# Gallus gallus GNAO1 Uncharacterized protein

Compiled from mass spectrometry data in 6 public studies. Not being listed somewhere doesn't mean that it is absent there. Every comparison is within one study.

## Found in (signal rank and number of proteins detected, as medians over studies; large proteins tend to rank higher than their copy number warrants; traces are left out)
* embryonic fibroblasts — no. 390 of 2300 (1 study)
* DT40 cells — no. 1800 of 5100 (2 studies, 1100 to 2400)
* midbrain — no. 3400 of 5800 (1 study)
* chondrogenic micromass culture — no. 3800 of 5900 (1 study)

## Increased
* chondrogenic micromass cultures from chicken embryonic limb bud chondroprogenitor cells; day 15 vs day 1 of chondrogenic culture: 2.5× (n=3)
* chondrogenic micromass cultures from chicken embryonic limb bud chondroprogenitor cells; day 6 vs day 1 of chondrogenic culture: 2.2× (n=3)

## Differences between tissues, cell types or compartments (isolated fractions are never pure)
* Gallus gallus embryo cells; migrasomes (collagen) vs cell body: 3.5× higher (n=3)